# Caprin1 (Caprin-1), Cricetulus griseus [G3GYY2]

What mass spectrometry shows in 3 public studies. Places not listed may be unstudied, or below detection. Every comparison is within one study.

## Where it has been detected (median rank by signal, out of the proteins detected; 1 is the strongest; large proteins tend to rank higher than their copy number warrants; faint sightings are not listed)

CHO-K1 cells | no. 210 of 820 (2 studies, 180 to 240)
CHO cells | no. 310 of 1100 (1 study)

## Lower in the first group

CHO-K1 suspension cells from bioreactor cultures; late death phase vs logarithmic phase: 4.8× (n=2)

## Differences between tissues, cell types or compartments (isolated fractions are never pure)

Cricetulus griseus CHO-K1 cells; small extracellular vesicles vs soluble host cell protein, late death phase: quantified only in HCP late death (n=2)